## Taf7 (Transcription initiation factor TFIID subunit 7) in Drosophila melanogaster

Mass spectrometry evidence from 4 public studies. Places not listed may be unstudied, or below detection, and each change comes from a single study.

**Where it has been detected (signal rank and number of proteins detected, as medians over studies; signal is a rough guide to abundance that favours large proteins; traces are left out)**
- prepupa; #4600 of 6900 (1 study)

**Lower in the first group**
- Fl(2)d knockdown vs lacZ control knockdown — Drosophila S2R+ cells — 1.9-fold (n=4)

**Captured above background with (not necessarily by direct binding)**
- NTAP-Ph pull-down vs mock pull-down — anti-protein A pull-downs from cryo-milled Drosophila melanogaster embryos — 5.2-fold (n=3)
- hangover-FLAG anti-FLAG IP vs untagged control anti-FLAG IP — nuclear extracts of Drosophila S2 cells — 11-fold (n=3)